**CBSCBS2 (SNF1-related protein kinase regulatory subunit gamma-1-like), Arabidopsis thaliana [Q9CAR3]**

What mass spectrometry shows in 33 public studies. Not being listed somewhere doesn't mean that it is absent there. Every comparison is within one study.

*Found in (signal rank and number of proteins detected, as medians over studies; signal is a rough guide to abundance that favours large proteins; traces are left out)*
  seed	rank 470 of 1400 (3 studies, 370 to 530)
  dry seed	rank 710 of 2800 (1 study)
  cell suspension culture	rank 1500 of 4800 (1 study)
  cultured cells	rank 1800 of 3500 (3 studies, 1500 to 3700)
  leaf	rank 2100 of 3700 (1 study)
  shoot	rank 2400 of 4400 (3 studies, 1900 to 2500)
  seedling	rank 2600 of 4900 (9 studies, middle half 1700 to 2700)
  leaf epidermis (Arabidopsis thaliana with Fusarium graminearum)	rank 2300 of 3600 (1 study)
  root	rank 3200 of 7100 (4 studies, 1500 to 4200)
  rosette	rank 2700 of 4600 (2 studies, 2000 to 3300)
  whole plant	rank 2800 of 4800 (4 studies, 2400 to 6500)

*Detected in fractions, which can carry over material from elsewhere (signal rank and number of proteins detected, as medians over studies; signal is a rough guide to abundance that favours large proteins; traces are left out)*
  seed, monosomes	rank 720 of 6300 (1 study)
  cell suspension culture, soluble fraction	rank 840 of 6000 (1 study)
  seed, polysomes	rank 1200 of 5300 (1 study)

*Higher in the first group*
  Cvi-0 vs Col-0, imbibed seeds, monosomal fraction, in seeds of Arabidopsis thaliana accession Cvi-0 vs seeds of Arabidopsis thaliana accession Col-0: 3.1x (n=3)
  Cvi-0 vs Col-0, imbibed seeds, polysomal fraction, in seeds of Arabidopsis thaliana accession Cvi-0 vs seeds of Arabidopsis thaliana accession Col-0: 3.4x (n=3)
  bpg2 mutant with heterozygous uS10c deletion vs wild type, in 3-day-old Arabidopsis thaliana seedlings: 2.5x (n=3)

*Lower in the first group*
  48 h vs 26 h after imbibition, in seeds of Arabidopsis thaliana Col-0: 2.5x (n=3)
  imbibed (48 h) vs freshly harvested seeds, polysomal fraction, in seeds of Arabidopsis thaliana accession Col-0: 3.3x (n=3)
  carbon starvation vs control with carbon, in atg5 knockout, in Arabidopsis thaliana plants: 1.9x (n=4)
  nitrogen starvation vs control with nitrogen, in atg5 knockout, in Arabidopsis thaliana plants: 2.2x (n=4)
  carbon starvation vs control with carbon, in atg7 knockout, in Arabidopsis thaliana plants: 1.5x (n=4)
  nitrogen starvation vs control with nitrogen, in atg7 knockout, in Arabidopsis thaliana plants: 2.3x (n=4); this study has 2 more such comparisons